## pik1, Phosphatidylinositol 4-kinase pik1, Schizosaccharomyces pombe

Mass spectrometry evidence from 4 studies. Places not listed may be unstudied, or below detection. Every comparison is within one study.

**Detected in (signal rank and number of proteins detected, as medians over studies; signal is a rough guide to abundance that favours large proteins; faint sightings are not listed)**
* cultured cells  no. 2200 of 3600 (1 study)

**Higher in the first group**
* thiamine (5 h, slp1 repression) vs 0 h, in fission yeast p41-nmt1:slp1 cells grown in EMM: 6.8-fold (n=4)
* thiamine (6 h, slp1 repression) vs 0 h, in fission yeast p41-nmt1:slp1 cells grown in EMM: 1.9-fold (n=4)

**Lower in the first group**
* phosphate-free medium for 24 h vs before starvation, in Schizosaccharomyces pombe whole-cell lysates: 1.4-fold
* phosphate starvation for 12 h vs phosphate-replete medium, in culture medium of Schizosaccharomyces pombe cells grown in defined synthetic medium for 12 h: 1.7-fold (n=3)